Staphylococcus aureus arlR (Response regulator ArlR)

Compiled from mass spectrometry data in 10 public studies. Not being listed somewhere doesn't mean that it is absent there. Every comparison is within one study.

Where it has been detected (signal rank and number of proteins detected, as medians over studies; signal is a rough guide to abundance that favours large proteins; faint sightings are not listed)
  cultured cells [#800 of 1500 (7 studies, 440 to 990)]

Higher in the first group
  ciprofloxacin-resistant Staphylococcus aureus (strain NCTC 8325 background); A549 cell infection environment vs TSB medium: 1.7-fold (n=3)
  Staphylococcus aureus USA300 JE2 cultures in BHI broth; cefazolin (16 µg/mL) vs untreated: 1.7-fold (n=3)
  Staphylococcus aureus JE2 (MRSA) cultures grown on agar; growth in milk vs growth on BHI: 2.5-fold (n=5)
  Staphylococcus aureus JE2 (MRSA) cultures grown on agar; growth in milk vs growth on bovine serum: 2.1-fold (n=5)

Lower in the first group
  Staphylococcus aureus USA300 Lac (JE2) cells; 6 µM L15 (5 h) vs DMSO: 2-fold (n=4)